== RCK C-terminal domain-containing protein (SCO5783), Streptomyces coelicolor ==

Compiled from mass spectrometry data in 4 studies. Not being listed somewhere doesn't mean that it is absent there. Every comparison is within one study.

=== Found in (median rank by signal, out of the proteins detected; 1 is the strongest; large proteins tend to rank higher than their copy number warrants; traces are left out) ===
* cultured cells; no. 750 of 2000 (3 studies, 460 to 880)

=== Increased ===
* 41 h vs 29 h after inoculation (after vs before phosphate depletion) [mycelium of Streptomyces coelicolor M145 from batch fermentations]: 3.7-fold (n=3)
* 65 h vs 33 h after inoculation (after vs before phosphate depletion) [mycelium of Streptomyces coelicolor M1152 from batch fermentations]: 2.9-fold (n=3)

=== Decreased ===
* strain 2H1A vs wild type [Streptomyces coelicolor colonies grown on SFM agar]: 2.6-fold (n=3)
* strain 2H1I vs wild type [Streptomyces coelicolor colonies grown on SFM agar]: 3.2-fold (n=3)
* strain 8H1B vs wild type [Streptomyces coelicolor colonies grown on SFM agar]: 4-fold (n=3)
* strain 9H1A vs wild type [Streptomyces coelicolor colonies grown on SFM agar]: 3-fold (n=3)
* strain 9H1B vs wild type [Streptomyces coelicolor colonies grown on SFM agar]: 3.5-fold (n=3)